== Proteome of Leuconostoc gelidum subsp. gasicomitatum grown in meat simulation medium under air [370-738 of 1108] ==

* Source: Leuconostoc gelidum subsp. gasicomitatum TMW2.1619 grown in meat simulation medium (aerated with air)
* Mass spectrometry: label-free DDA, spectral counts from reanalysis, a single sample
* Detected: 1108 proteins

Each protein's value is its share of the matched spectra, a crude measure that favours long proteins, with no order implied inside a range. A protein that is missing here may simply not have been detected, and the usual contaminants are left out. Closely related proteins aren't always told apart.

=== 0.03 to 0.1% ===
gene	protein_id	description
A0A9Q3SXS4	A0A9Q3SXS4	Class I SAM-dependent methyltransferase
A0A9Q3SY67	A0A9Q3SY67	Cell division regulator GpsB
A0A9Q3XTE1	A0A9Q3XTE1	N-acetyltransferase
accD	A0A9Q3XSK7	Acetyl-coenzyme A carboxylase carboxyl transferase subunit beta
ade	A0AB35G196	Adenine deaminase
apt	A0ABM9V232	Adenine phosphoribosyltransferase
aroA	A0ABM9V0U9	3-phosphoshikimate 1-carboxyvinyltransferase
aroE	A0A9Q3XTT0	Shikimate dehydrogenase (NADP(+))
aroF	A0A9Q3XTK2	3-deoxy-7-phosphoheptulonate synthase
aroK	A0AB35G1I5	Shikimate kinase
asd	A0A9Q3SYN6	Aspartate-semialdehyde dehydrogenase
asp2	A0A9Q3SV09	Accessory Sec system protein Asp2
asp3	A0AB35FZ26	Accessory Sec system protein Asp3
atpC	A0ABM9V4D5	ATP synthase epsilon chain
budA	A0AB35G0U2	Alpha-acetolactate decarboxylase
C122C_0005	A0ABM9V4Z8	DUF1440 domain-containing protein
C122C_0014	A0ABP2B855	Glutamate--cysteine ligase
C122C_0016	A0ABM9V539	Quinone oxidoreductase
C122C_0018	A0ABM9V534	Phosphoglycerate mutase family
C122C_0152	A0ABP2B971	Cupin type-2 domain-containing protein
C122C_0191	A0A9Q3XSC2	Exopolyphosphatase
C122C_0226	A0A9Q3SXP7	Heptaprenyl diphosphate synthase component II
C122C_0271	A0ABP2B9S2	Phosphonate ABC transporter permease protein phnE1 (TC 3.A.1.9.1)
C122C_0276	A0A9Q3SV67	DNA 3'-5' helicase
C122C_0277	A0A9Q3SWQ3	Pantothenate kinase
C122C_0279	A0A9Q3SXE7	DUF4811 domain-containing protein
C122C_0319	A0A9Q3XUY3	inorganic diphosphatase
C122C_0331	A0A9Q3SUL5	Pore-forming protein
C122C_0335	A0A9Q3XTS6	LacI family DNA-binding transcriptional regulator
C122C_0336	A0A9Q3XSV1	Tautomerase
C122C_0347	A0ABP2B2C8	ADP-ribose pyrophosphatase
C122C_0349	A0A9Q3XUX3	Glycosyltransferase family 2 protein
C122C_0393	A0ABM9V1S5	2-dehydropantoate 2-reductase
C122C_0430	A0ABM9V2N8	5'(3')-deoxyribonucleotidase
C122C_0436	A0A9Q3T044	Deoxyadenosine kinase / Deoxyguanosine kinase
C122C_0444	A0ABP2B599	Protein DltD
C122C_0469	A0ABM9V4E6	histidine kinase
C122C_0516	A0A9Q3SZR2	Na+/H+ antiporter
C122C_0518	A0ABP2B3I9	nucleoside-diphosphate kinase
C122C_0519	A0A9Q3XU40	DUF1456 family protein
C122C_0541	A0A9Q3SZV0	DUF5590 domain-containing protein
C122C_0556	A0A9Q3SY23	LacI family DNA-binding transcriptional regulator
C122C_0574	A0A9Q3SYQ9	ASCH domain-containing protein
C122C_0590	A0ABM9V0T9	TPR-repeat-containing protein, putative component of Menaquinone-cytochrome C reductase
C122C_0594	A0A9Q3XVX8	CsbD family protein
C122C_0605	A0ABM9V0M5	3-dehydroquinate dehydratase
C122C_0610	A0A9Q3XVX3	PhoH-like protein
C122C_0622	A0A9Q3SWF1	DoxX family protein
C122C_0631	A0A9Q3SWD8	PTS sugar transporter subunit IIB
C122C_0665	A0ABM9V161	Peptidoglycan hydrolase
C122C_0671	A0A9Q3SWK6	PspC domain-containing protein
C122C_0678	A0A9Q3SY12	Pseudouridine synthase
C122C_0687	A0ABM9V6B3	Glycerophosphoryl diester phosphodiesterase
C122C_0693	A0ABM9V4W1	Accessory secretory protein Asp1
C122C_0705	A0A9Q3XUL5	CatB-related O-acetyltransferase
C122C_0765	A0A9Q3SW67	3-hydroxy-3-methylglutaryl coenzyme A reductase
C122C_0766	A0A9Q3SXX8	Nitrate ABC transporter ATPase
C122C_0772	A0A9Q3XT93	Glucose-inhibited division protein B
C122C_0779	A0A9Q3SZC8	DNA-binding response regulator, OmpR family
C122C_0839	A0A9Q3SZE5	Adenine-specific methyltransferase
C122C_0844	A0A9Q3SXV5	Transmembrane protein Tmp5
C122C_0847	A0A9Q3XUI2	ATP-binding protein
C122C_0848	A0A9Q3XTM2	Peptidase
C122C_0878	A0A9Q3XTW4	Metallophosphoesterase
C122C_0880	A0A9Q3SXR8	MarR family transcriptional regulator
C122C_0883	A0A9Q3SXZ6	Probable nitronate monooxygenase
C122C_0904	A0A9Q3SY35	ClbS/DfsB family four-helix bundle protein
C122C_0927	A0A9Q3XT44	Cell division protein ZapA
C122C_0941	A0A9Q3SYM0	/ Glutamine transport system permease protein GlnP (TC 3.A.1.3.2)
C122C_0949	A0A9Q3SVY3	Sorbitol dehydrogenase
C122C_0951	A0A9Q3SY66	Lactoylglutathione lyase related lyase
C122C_0975	A0A9Q3XUG3	Glycosyltransferase
C122C_0978	A0A9Q3SXR4	LTA synthase family protein
C122C_0982	A0A9Q3SYB8	Putative gluconeogenesis factor
C122C_0997	A0A9Q3SYC8	histidine kinase
C122C_1000	A0A9Q3SW16	FIG011178: rRNA methylase
C122C_1025	A0A9Q3XU60	Glycosyltransferase
C122C_1043	A0A9Q3XT11	GTP-binding protein
C122C_1045	A0A9Q3SY10	GntR family transcriptional regulator
C122C_1060	A0ABP2B7Q4	Oxidoreductase
C122C_1091	A0A9Q3XTQ6	Uncharacterized protein
C122C_1094	A0ABM9V8W9	ABC transporter, permease protein
C122C_1097	A0ABP2B9W6	beta-galactosidase
C122C_1103	A0ABP2BD70	Glycine betaine ABC transport system, permease protein OpuAB / Glycine betaine ABC transport system, glycine betaine-binding protein OpuAC
C122C_1143	A0ABM9UZR5	Ribose operon repressor
C122C_1173	A0A9Q3SX08	PadR family transcriptional regulator
C122C_1179	A0A9Q3SVG5	Aldo/keto reductase
C122C_1197	A0A9Q3SX65	tRNA (Adenine(22)-N(1))-methyltransferase TrmK
C122C_1202	A0A9Q3XT26	isochorismate synthase
C122C_1218	A0A9Q3XT21	UPF0237 protein C122C_1218
C122C_1222	A0A9Q3SWY0	Ribosomal RNA small subunit methyltransferase E
C122C_1237	A0A9Q3T0E8	COG4123: Predicted O-methyltransferase
C122C_1256	A0A9Q3SYQ3	Toxin-antitoxin system HicB family antitoxin
C122C_1260	A0ABM9V045	tRNA-dihydrouridine synthase
C122C_1261	A0A9Q3SUP9	tetrahydrofolate synthase
C122C_1265	A0ABM9V030	Branched-chain-amino-acid aminotransferase
C122C_1267	A0ABM9V1V7	5'-nucleotidase family protein in cluster with NagD-like phosphatase
C122C_1273	A0A9Q3SWV6	Molecular chaperone
C122C_1288	A0A9Q3SYF3	DegV family protein
C122C_1299	A0ABP2B4V9	Uncharacterized protein
C122C_1314	A0A9Q3XST2	LacI family DNA-binding transcriptional regulator
C122C_1365	A0ABM9V654	DNA polymerase III subunit delta
C122C_1393	A0A9Q3SWT4	VIT family protein
C122C_1401	A0A9Q3SU76	Lipoprotein
C122C_1402	A0A9Q3SVV7	Lipoprotein
C122C_1406	A0A9Q3XSM2	GntR family transcriptional regulator
C122C_1408	A0A9Q3XS95	Low temperature requirement C protein
C122C_1409	A0ABP2B7C4	Acetyltransferase, GNAT family
C122C_1452	A0A9Q3SU42	CBS domain-containing protein
C122C_1493	A0ABM9V7F6	Oligopeptide ABC transporter, periplasmic oligopeptide-binding protein OppA (TC 3.A.1.5.1)
C122C_1497	A0A9Q3SU14	FIG009688: Thioredoxin
C122C_1498	A0ABM9V8J2	Serine protease, DegP/HtrA, do-like
C122C_1499	A0A9Q3SX37	histidine kinase
C122C_1508	A0A9Q3XSI2	Acyl-ACP thioesterase
C122C_1511	A0A9Q3SWJ5	Cyclic-di-AMP receptor
C122C_1525	A0A9Q3SWI6	TetR/AcrR family transcriptional regulator
C122C_1526	A0ABM9V7W3	ABC transporter permease
C122C_1533	A0A9Q3SVL9	Helix-turn-helix transcriptional regulator
C122C_1535	A0ABP2B9Y6	DUF2785 domain-containing protein
C122C_1542	A0A9Q3SVE4	Cell envelope-associated transcriptional attenuator LytR-CpsA-Psr, subfamily F2 (As in PMID19099556)
C122C_1553	A0ABM9V784	PTS system, trehalose-specific IIB component / PTS system, trehalose-specific IIC component
C122C_1563	A0A9Q3SWZ5	Uncharacterized protein
C122C_1565	A0ABM9V7P5	Hydroxymethylpyrimidine/phosphomethylpyrimidine kinase
C122C_1567	A0A9Q3STX5	Serine protease, DegP/HtrA, do-like
C122C_1578	A0A9Q3SVC5	Cys-tRNA(Pro)/Cys-tRNA(Cys) deacylase
C122C_1584	A0ABP2BBP7	Single-stranded DNA-binding protein
C122C_1596	A0A9Q3SW05	Regulatory protein, TetR
C122C_1599	A0ABP2BBR4	dUTP diphosphatase
C122C_1605	A0A9Q3XS65	Aspartate ammonia-lyase
C122C_1634	A0A9Q3SVL5	ABC transporter ATP-binding protein
C122C_1638	A0A9Q3SYW4	Oligopeptide ABC transporter, periplasmic oligopeptide-binding protein OppA (TC 3.A.1.5.1)
C122C_1642	A0A9Q3XSZ7	Glutamine ABC transporter, periplasmic glutamine-binding protein (TC 3.A.1.3.2)
C122C_1644	A0ABM9V7K4	ABC transporter, ATP-binding/permease protein
C122C_1673	A0ABP2BC57	Citrate lyase subunit beta
C122C_1677	A0A9Q3XVI5	Citrate lyase transcriptional regulator CitI
C122C_1689	A0ABP2B8Q1	DUF1801 domain-containing protein
C122C_1694	A0ABM9V7W9	Xylose-responsive transcription regulator, ROK family
C122C_1710	A0ABP2B8W6	ABC transporter ATP-binding protein
C122C_1780	A0A9Q3SZB2	Glutathione peroxidase
C122C_1787	A0A9Q3SW98	2-deoxy-D-gluconate 3-dehydrogenase
C122C_1800	A0ABM9UYA6	Nucleoside-binding protein
C122C_1806	A0ABM9UYS2	Zinc metalloprotease
C122C_1814	A0A9Q3SZM4	AI-2E family transporter
C122C_1821	A0A9Q3SY55	Esterase family protein
C122C_1844	A0A9Q3SZP7	LemA family protein
C122C_1845	A0A9Q3SYF6	Uncharacterized protein
C122C_1854	A0A9Q3XTI7	ABC-type polar amino acid transport system, ATPase component
C122C_1857	A0A9Q3XUS9	Type I restriction endonuclease subunit R
C122C_1870	A0A9Q3XTJ3	Low temperature requirement C protein
C122C_1902	A0ABP2B2N0	Dihydroxyacetone kinase family protein
C122C_1910	A0A9Q3SZ11	Protein serine/threonine phosphatase PrpC, regulation of stationary phase
C122C_1983	A0A9Q3SWP1	MFS transporter
C122C_1991	A0ABP2B065	Na+/H+ antiporter
C122C_2000	A0A9Q3SX78	Dihydrolipoamide acetyltransferase component of pyruvate dehydrogenase complex
C122C_2002	A0A9Q3SWJ1	2-oxoisovalerate dehydrogenase subunit alpha
C122C_2004	A0A9Q3SXN2	Rhodanese-like domain protein
C122C_2006	A0ABM9UZD6	Arsenate reductase related protein, glutaredoxin family
clpP	A0A9Q3SXI6	ATP-dependent Clp protease proteolytic subunit
cls	A0AB35FY95	Cardiolipin synthase
cmk	A0AB35G0M4	Cytidylate kinase
coaBC	A0ABM9V152	Coenzyme A biosynthesis bifunctional protein CoaBC
cydC	A0AB35G0S3	Thiol reductant ABC exporter subunit CydC
dapA	A0ABM9V1T7	4-hydroxy-tetrahydrodipicolinate synthase
def	A0A9Q3SWC3	Peptide deformylase
dltA	A0ABP2B4D5	D-alanine--D-alanyl carrier protein ligase
dnaI	A0A9Q3SVX5	Helicase loader DnaI
era	A0A9Q3XTJ7	GTPase Era
fmt	A0AB35FYJ5	Methionyl-tRNA formyltransferase
fni	A0A9Q3SZU3	Isopentenyl-diphosphate delta-isomerase
folD	A0A9Q3XUZ9	Bifunctional protein FolD
gatC	A0A9Q3XSA9	Aspartyl/glutamyl-tRNA(Asn/Gln) amidotransferase subunit C
glmU	A0AB35G1A0	Bifunctional protein GlmU
glyQ	A0A9Q3SZU1	Glycine--tRNA ligase alpha subunit
gmk	A0AB35FXS9	Guanylate kinase
gpsA	A0ABM9V2T0	Glycerol-3-phosphate dehydrogenase
hisC	A0AB35FY59	Histidinol-phosphate aminotransferase
hrcA	A0A9Q3XSW4	Heat-inducible transcription repressor HrcA
hslO	A0A9Q3SVS9	33 kDa chaperonin
htpX	A0A9Q3XW13	Protease HtpX homolog
KII88_00475	A0AB35FXA2	Oxidoreductase
KII88_00795	A0AB35FXC4	Lactonase family protein
KII88_00915	A0AB35FWP2	inorganic diphosphatase
KII88_00955	A0AB35FX43	ATP-grasp domain-containing protein
KII88_00985	A0AB35FXG6	Sucrose-6-phosphate hydrolase
KII88_01245	A0AB35FX89	Pseudouridine synthase
KII88_01255	A0AB35FXC3	GTP pyrophosphokinase family protein
KII88_01585	A0AB35FXE0	Metaphase chromosome protein 1
KII88_01690	A0AB35FXB5	YqeG family HAD IIIA-type phosphatase
KII88_01735	A0AB35FXG1	LTA synthase family protein
KII88_01755	A0AB35FXD4	Glycosyltransferase family 4 protein
KII88_01780	A0AB35FXA0	HD domain-containing protein
KII88_01885	A0AB35FXQ3	LacI family DNA-binding transcriptional regulator
KII88_01910	A0AB35FXG3	ABC transporter substrate-binding protein/permease
KII88_01915	A0AB35FY04	Amino acid ABC transporter ATP-binding protein
KII88_02210	A0AB35FXU9	LacI family DNA-binding transcriptional regulator
KII88_02270	A0AB35FXH0	Uncharacterized protein
KII88_02680	A0AB35FYL5	ParB/RepB/Spo0J family partition protein
KII88_02685	A0AB35FXS4	Sporulation initiation inhibitor protein Soj
KII88_03055	A0AB35FYK7	Cof-type HAD-IIB family hydrolase
KII88_03190	A0AB35FYW8	Amino acid ABC transporter ATP-binding protein
KII88_03205	A0AB35FYN2	Insulinase family protein
KII88_03940	A0AB35FYQ3	Pyridoxal phosphate-dependent aminotransferase
KII88_03995	A0AB35FYQ5	GNAT family N-acetyltransferase
KII88_04000	A0AB35FZ69	Glycerophosphodiester phosphodiesterase
KII88_04035	A0AB35FZ36	Probable transcriptional regulatory protein KII88_04035
KII88_04455	A0AB35FZQ5	IMP dehydrogenase
KII88_04925	A0AB35FZD6	Glutamate--cysteine ligase
KII88_05025	A0AB35FZF7	Zinc ABC transporter substrate-binding protein
KII88_05290	A0AB35FZC1	NAD(P)/FAD-dependent oxidoreductase
KII88_06090	A0AB35FZE8	ABC transporter ATP-binding protein
KII88_06095	A0AB35FZY4	Putative hemin transport system permease protein HrtB
KII88_06195	A0AB35G018	FAD-dependent oxidoreductase
KII88_06320	A0AB35FZJ9	Aldose 1-epimerase family protein
KII88_06370	A0AB35FZQ7	Zinc-type alcohol dehydrogenase-like protein
KII88_06410	A0AB35FZK0	Histidine phosphatase family protein
KII88_06705	A0AB35G0J3	Glycosyltransferase
KII88_06880	A0AB35G0W8	PDZ domain-containing protein
KII88_06930	A0AB35G0K6	TlyA family RNA methyltransferase
KII88_06950	A0AB35G0G3	CamS family sex pheromone protein
KII88_06985	A0AB35G0G5	Cytochrome ubiquinol oxidase subunit I
KII88_07035	A0AB35G006	MurR/RpiR family transcriptional regulator
KII88_07120	A0AB35G0I7	HD domain-containing protein
KII88_07140	A0AB35G0J6	Phosphoglycerate dehydrogenase
KII88_07180	A0AB35G0L1	Glycerophosphodiester phosphodiesterase
KII88_07215	A0AB35G0L2	Alpha-ketoacid dehydrogenase subunit beta
KII88_07275	A0AB35G042	Uncharacterized protein
KII88_07535	A0AB35G1C7	Glycoside hydrolase family 65 protein
KII88_07675	A0AB35G0T3	Pseudouridine synthase
KII88_08345	A0AB35G199	NADP-dependent oxidoreductase
KII88_08365	A0AB35G127	ABC transporter ATP-binding protein
KII88_08730	A0AB35G1G1	Class I SAM-dependent methyltransferase
KII88_08830	A0AB35G0X4	Response regulator transcription factor
KII88_08875	A0AB35G295	Peptide ABC transporter substrate-binding protein
KII88_08985	A0AB35G104	HAD-IIB family hydrolase
KII88_09175	A0AB35G210	Restriction endonuclease
KII88_09260	A0AB35G1V9	Nucleoside hydrolase
KIJ07_00780	A0ABS7V1M9	Glycoside hydrolase family 1 protein
KIJ07_01150	A0ABS7V1L0	YhgE/Pip domain-containing protein
KIJ07_01285	A0ABS7V110	Peptide ABC transporter substrate-binding protein
KIJ07_03215	A0ABS7V287	Cytochrome B
KIJ07_03270	A0ABS7V326	GntR family transcriptional regulator
KIJ07_03280	A0ABS7V255	ABC transporter permease/substrate binding protein
KIJ07_03330	A0ABS7V2U9	ABC transporter ATP-binding protein
KIJ07_04245	A0ABS7V3G7	protein-N(pi)-phosphohistidine--sucrose phosphotransferase
KIJ07_04690	A0ABS7V2V4	MFS transporter
KIJ07_04990	A0ABS7V3X1	Histidine phosphatase family protein
KIJ12_00380	A0A9Q3XSG5	Transcriptional regulator
KIJ12_00420	A0A9Q3SW37	2-dehydropantoate 2-reductase
KIJ12_00625	A0A9Q3XUK8	M15 family metallopeptidase
KIJ12_00740	A0A9Q3SVI4	Threonylcarbamoyl-AMP synthase
KIJ12_01200	A0A9Q3SWD3	P-type Ca(2+) transporter
KIJ12_01215	A0A9Q3SU77	VIT family protein
KIJ12_01700	A0A9Q3SUD4	Aminotransferase
KIJ12_01765	A0A9Q3SX94	Uncharacterized protein
KIJ12_01790	A0A9Q3SWK7	Uncharacterized protein
KIJ12_01815	A0A9Q3XSD2	Antirestriction protein ArdA
KIJ12_02420	A0A9Q3SX87	PTS sugar transporter subunit IIA
KIJ12_02490	A0A9Q3SW61	DNA repair exonuclease
KIJ12_02500	A0A9Q3SX97	HD domain-containing protein
KIJ12_02595	A0A9Q3XSX2	YutD family protein
KIJ12_03350	A0A9Q3XSM6	Gluconate:H+ symporter
KIJ12_03495	A0A9Q3SUZ4	LacI family DNA-binding transcriptional regulator
KIJ12_03540	A0A9Q3SUZ9	FAD-dependent oxidoreductase
KIJ12_03830	A0A9Q3SXR3	NupC/NupG family nucleoside CNT transporter
KIJ12_04460	A0A9Q3SWT6	L-lactate dehydrogenase
KIJ12_04560	A0A9Q3XT91	TetR/AcrR family transcriptional regulator
KIJ12_05030	A0A9Q3XSX3	TetR/AcrR family transcriptional regulator
KIJ12_05355	A0A9Q3SYV5	ATP-binding protein
KIJ12_05380	A0A9Q3XT54	Multidrug resistance ABC transporter ATP-binding and permease protein
KIJ12_05435	A0A9Q3SXU4	ABC transporter permease
KIJ12_05905	A0A9Q3SZ26	Peptide-binding protein
KIJ12_06115	A0A9Q3SVV4	ABC transporter ATP-binding protein
KIJ12_07430	A0A9Q3XTC5	Bacterial Pleckstrin homology domain-containing protein
KIJ12_07600	A0A9Q3XUN0	dihydroorotate oxidase (fumarate)
KIJ12_07870	A0A9Q3SY13	PucR family transcriptional regulator ligand-binding domain-containing protein
KIJ12_08135	A0A9Q3XW02	Putative tRNA (cytidine(34)-2'-O)-methyltransferase
KIJ12_08305	A0A9Q3SWN5	Hydrolase
KIJ12_08335	A0A9Q3SWN6	Universal stress protein
KIJ12_08415	A0A9Q3SZD8	Probable transcriptional regulatory protein KIJ12_08415
KIJ12_08440	A0A9Q3XUT4	Multidrug resistance ABC transporter ATP-binding and permease protein
KIJ12_08865	A0A9Q3T078	Metallophosphoesterase family protein
KIJ12_08885	A0A9Q3XTM6	YslB family protein
KIJ12_09015	A0A9Q3T099	Phosphate-binding protein
KIJ12_09030	A0A9Q3SZN0	Response regulator transcription factor
KIJ12_09050	A0A9Q3XUX4	Insulinase family protein
KIJ12_09195	A0A9Q3XU34	6-phospho-beta-glucosidase
KIJ12_09200	A0A9Q3XUY4	NAD(P)H-dependent oxidoreductase
kup	A0AB35FW06	Probable potassium transport system protein Kup
lepB	A0A9Q3XWA8	Signal peptidase I
lpdA	A0A9Q3SX61	Dihydrolipoyl dehydrogenase
luxS	A0AB35G1I3	S-ribosylhomocysteine lyase
lysA	A0AB35FXT9	Diaminopimelate decarboxylase
map	A0A9Q3SUJ8	Methionine aminopeptidase
menB	A0A9Q3XV62	1,4-dihydroxy-2-naphthoyl-CoA synthase
menH	A0A9Q3XU69	Putative 2-succinyl-6-hydroxy-2,4-cyclohexadiene-1-carboxylate synthase
miaA	A0AB35G012	tRNA dimethylallyltransferase
mntH	A0A9Q3XUJ1	Divalent metal cation transporter MntH
mreC	A0AB35FYH9	Cell shape-determining protein MreC
murB	A0ABP2B5Z9	UDP-N-acetylenolpyruvoylglucosamine reductase
murD	A0AB35FYL0	UDP-N-acetylmuramoylalanine--D-glutamate ligase
murG	A0AB35FYG8	UDP-N-acetylglucosamine--N-acetylmuramyl-(pentapeptide) pyrophosphoryl-undecaprenol N-acetylglucosamine transferase
murT	A0AB35G1R1	Lipid II isoglutaminyl synthase (glutamine-hydrolyzing) subunit MurT
mutM	A0A9Q3XUE7	Formamidopyrimidine-DNA glycosylase
mvk	A0A9Q3SWJ4	Mevalonate kinase
nadD	A0A9Q3XUG8	Probable nicotinate-nucleotide adenylyltransferase
nadE	A0AB35FZU7	NH(3)-dependent NAD(+) synthetase
nadK	A0A9Q3SW07	NAD kinase
nnrE	A0AB35FW45	NAD(P)H-hydrate epimerase
nrdF	A0AB35FZX6	Ribonucleoside-diphosphate reductase subunit beta
pepA	A0AB35G036	Glutamyl aminopeptidase
pepF	A0AB35FY78	Oligopeptidase F
pepT	A0AB35FZT8	Peptidase T
pgmB	A0AB35G1B1	Beta-phosphoglucomutase
pncB	A0A9Q3SXI5	Nicotinate phosphoribosyltransferase
prfA	A0ABS7V2I0	Peptide chain release factor 1
priA	A0A9Q3SYB9	Replication restart protein PriA
prmC	A0AB35G0Z1	Release factor glutamine methyltransferase
purD	A0AB35FZ96	Phosphoribosylamine--glycine ligase
pyrB	A0ABM9V0N7	Aspartate carbamoyltransferase
pyrC	A0A9Q3XU63	Dihydroorotase
pyrE	A0A9Q3SYP2	Orotate phosphoribosyltransferase
queA	A0AB35FYP1	S-adenosylmethionine:tRNA ribosyltransferase-isomerase
radA	A0A9Q3SWV5	DNA repair protein RadA
recF	A0A9Q3SX82	DNA replication and repair protein RecF
recG	A0A9Q3T037	ATP-dependent DNA helicase RecG
recJ	A0A9Q3SUI3	Single-stranded-DNA-specific exonuclease RecJ
recN	A0A9Q3SX44	DNA repair protein RecN
recR	A0A9Q3SX27	Recombination protein RecR
rfbB	A0A9Q3T020	dTDP-glucose 4,6-dehydratase
rimM	A0A9Q3T068	Ribosome maturation factor RimM
rlmH	A0AB35G204	Ribosomal RNA large subunit methyltransferase H
rnc	A0AB35FYD2	Ribonuclease 3
rpe	A0A9Q3SYJ6	Ribulose-phosphate 3-epimerase
rplI	A0A9Q3SVY4	Large ribosomal subunit protein bL9
rplN	A0A9Q3XTV0	Large ribosomal subunit protein uL14
rplQ	A0A9Q3XV13	Large ribosomal subunit protein bL17
rplR	A0A9Q3SXW7	Large ribosomal subunit protein uL18
rpmD	A0A9Q3SWY2	Large ribosomal subunit protein uL30
rpoY	A0A9Q3SXA8	DNA-directed RNA polymerase subunit epsilon
rpsH	A0AB35G023	Small ribosomal subunit protein uS8
rpsI	A0A9Q3SWA7	Small ribosomal subunit protein uS9
rpsL	A0A9Q3SXB5	Small ribosomal subunit protein uS12
rpsQ	A0AB35G0R4	Small ribosomal subunit protein uS17
rpsR	A0A9Q3STW5	Small ribosomal subunit protein bS18
rpsS	A0A9Q3SW90	Small ribosomal subunit protein uS19
rpsU	A0A9Q3SZP9	Small ribosomal subunit protein bS21
rsmA	A0AB35G2R0	Ribosomal RNA small subunit methyltransferase A
rsmG	A0A9Q3SYU9	Ribosomal RNA small subunit methyltransferase G
rsmH	A0AB35FYY2	Ribosomal RNA small subunit methyltransferase H
rsmI	A0A9Q3XS98	Ribosomal RNA small subunit methyltransferase I
ruvB	A0ABM9V2D2	Holliday junction branch migration complex subunit RuvB
ruvX	A0AB35G075	Putative pre-16S rRNA nuclease
secY	A0A9Q3SWA0	Protein translocase subunit SecY
serC	A0ABM9V0C1	Phosphoserine aminotransferase
tadA	A0A9Q3SUE4	Flp pilus assembly complex ATPase component TadA
tagD	A0A9Q3XTS3	Glycerol-3-phosphate cytidylyltransferase
tdk	A0ABM9V7D9	Thymidine kinase
tmcAL	A0A9Q3SW14	tRNA(Met) cytidine acetate ligase
tmk	A0A9Q3SU05	Thymidylate kinase
topA	A0AB35G0T6	DNA topoisomerase 1
tpx	A0A9Q3XS75	Thiol peroxidase
trmD	A0ABM9V1U8	tRNA (guanine-N(1)-)-methyltransferase
truB	A0AB35FXL1	tRNA pseudouridine synthase B
tsaD	A0A9Q3SWW3	tRNA N6-adenosine threonylcarbamoyltransferase
walK	A0AB35G1M1	histidine kinase
yajC	A0A9Q3SY76	Preprotein translocase subunit YajC
yhbY	A0A9Q3XTK9	FIG004454: RNA binding protein
yihA	A0A9Q3SWS3	Probable GTP-binding protein EngB
yqeK	A0A9Q3XVP4	bis(5'-nucleosyl)-tetraphosphatase (symmetrical)